Rattus norvegicus Lpcat2 (Lysophosphatidylcholine acyltransferase 2) [P0C1Q3]

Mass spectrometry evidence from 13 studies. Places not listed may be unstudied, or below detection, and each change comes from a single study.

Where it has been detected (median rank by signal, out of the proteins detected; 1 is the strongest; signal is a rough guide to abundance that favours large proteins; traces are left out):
* NR8383 cells: no. 910 of 6000 (1 study)
* biotube graft: no. 830 of 1600 (1 study)
* cultured neuronal cells: no. 1900 of 6300 (1 study)
* neurointermediate lobe of pituitary: no. 2200 of 7400 (2 studies)
* PC12 cells: no. 2400 of 3600 (1 study)
* INS-1E cells: no. 4200 of 10000 (1 study)
* spinal cord: no. 3300 of 6200 (3 studies, 3300 to 3800)
* trigeminal ganglion: no. 3300 of 4800 (1 study)

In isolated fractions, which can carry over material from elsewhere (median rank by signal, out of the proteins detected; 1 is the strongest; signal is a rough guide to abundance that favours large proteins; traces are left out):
* INS-1E cells, membranes: no. 2200 of 9300 (1 study)

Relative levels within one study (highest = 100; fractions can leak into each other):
* fractions of INS-1E cells: membranes 100, whole 40, nucleus 27

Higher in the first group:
* NHE6 knockout vs wild type [hippocampus of young (1.5-month-old) male rats]: 1.8-fold (n=7)
* NHE6 knockout vs wild type [hippocampus of 8.5-month-old male rats]: 1.9-fold (n=7)

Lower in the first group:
* 7-day myotubes vs undifferentiated myoblasts [membrane-enriched fraction of rat L6 myoblast cell line differentiated into myotubes]: 1.5-fold (n=3)

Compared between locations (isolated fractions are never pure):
* membrane fraction vs total lysate [Rattus norvegicus INS-1E cells]: 2.1-fold higher (n=3)
* nucleus vs total lysate [Rattus norvegicus INS-1E cells]: 1.5-fold lower (n=3)